**MMP2 – 72 kDa gelatinase in Sus scrofa [A0A4X1U8B7]**

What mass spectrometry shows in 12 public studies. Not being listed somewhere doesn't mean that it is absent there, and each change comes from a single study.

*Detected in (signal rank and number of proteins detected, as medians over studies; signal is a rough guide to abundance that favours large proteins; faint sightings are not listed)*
  cerebrospinal fluid	no. 150 of 740 (1 study)
  blood plasma	no. 260 of 1000 (1 study)
  breast	no. 600 of 2200 (1 study)
  articular cartilage	no. 300 of 520 (1 study)
  granulosa cells	no. 840 of 3100 (1 study)
  sperm	no. 850 of 1800 (1 study)
  endometrium	no. 1800 of 5100 (1 study)
  lung	no. 1900 of 4600 (1 study)
  lung lower lobe	no. 1900 of 3200 (1 study)
  lung	no. 2900 of 6100 (1 study)
  lung upper lobe	no. 2000 of 2900 (1 study)

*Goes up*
  abdominal sepsis with early APRV vs sham laparotomy [blood plasma of female Yorkshire pigs depleted of abundant proteins, 36 h into the experiment]: 1.7x (n=4)
  Duchenne muscular dystrophy model (DMD exon 52 deletion) vs wild type [skeletal muscle (tibialis cranialis) of 3.5-month-old pigs]: 1.7x (n=3)